# Septin-11 – Septin-11 in Homo sapiens [D6RGI3]

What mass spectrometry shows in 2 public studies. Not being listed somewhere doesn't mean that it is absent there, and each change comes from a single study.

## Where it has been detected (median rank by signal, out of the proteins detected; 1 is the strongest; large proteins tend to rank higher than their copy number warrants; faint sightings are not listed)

- CD4+ T cells	no. 2000 of 4200 (1 study)

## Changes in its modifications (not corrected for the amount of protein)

- S17 phosphorylation (D6RGI3): SCF (8 min) vs untreated — human skin-derived mast cells cultured from skin — 2.3× higher (n=3)
- S17 phosphorylation (D6RGI3): SCF (8 min) vs untreated — human skin-derived mast cells cultured from foreskin tissue — 2.3× higher (n=3)